**Haloferax volcanii pyrroline-5-carboxylate reductase (proC)**

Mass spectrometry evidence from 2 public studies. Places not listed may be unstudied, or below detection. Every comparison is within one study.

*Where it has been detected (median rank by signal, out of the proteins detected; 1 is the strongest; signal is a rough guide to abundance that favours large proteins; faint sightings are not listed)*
* cultured cells  #1200 of 2200 (1 study)

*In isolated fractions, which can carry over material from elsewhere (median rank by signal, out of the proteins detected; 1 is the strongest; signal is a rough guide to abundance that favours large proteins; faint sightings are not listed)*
* cultured cells, soluble fraction  #200 of 2200 (1 study)
* cultured cells, membranes  #430 of 2200 (1 study)